CTS2 Sporulation-specific chitinase 2, Saccharomyces cerevisiae

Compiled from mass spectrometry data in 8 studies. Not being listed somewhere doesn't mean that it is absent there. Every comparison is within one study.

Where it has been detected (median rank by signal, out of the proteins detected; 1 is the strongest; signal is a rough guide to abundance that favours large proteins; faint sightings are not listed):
  cultured cells  rank 2100 of 4000 (7 studies, 1500 to 2700)

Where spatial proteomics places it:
  cytosol (UniProt gives secreted)  yeast cells

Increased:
  10 h vs 0 h in sporulation medium [diploid SK1 budding yeast cells]: 3.3-fold (n=3)
  2 ug/ml tunicamycin (3 h) vs untreated [whole-cell homogenate of Saccharomyces cerevisiae (strain SSY122) cells grown in SCD medium]: quantified only in tunicamycin (n=3)

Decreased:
  ndt80 deletion vs wild type, both at 10 h in sporulation medium [diploid SK1 budding yeast cells]: 3.7-fold (n=3)